**His-Gln**

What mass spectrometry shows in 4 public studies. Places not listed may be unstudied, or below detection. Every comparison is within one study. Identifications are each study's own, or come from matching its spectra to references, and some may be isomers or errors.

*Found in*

jejunum lumen (Homo sapiens)  1 study
urine (Homo sapiens)  1 study
cecal contents (Mus musculus)  1 study
cecal contents (Mus musculus with Eggerthella lenta)  1 study
large intestine contents (Mus musculus)  1 study
large intestine contents (Mus musculus with Eggerthella lenta)  1 study
small intestine contents (Mus musculus)  1 study
small intestine contents (Mus musculus with Eggerthella lenta)  1 study
small intestine lumen (microbial community with Homo sapiens)  1 study
stool (microbial community with Homo sapiens)  1 study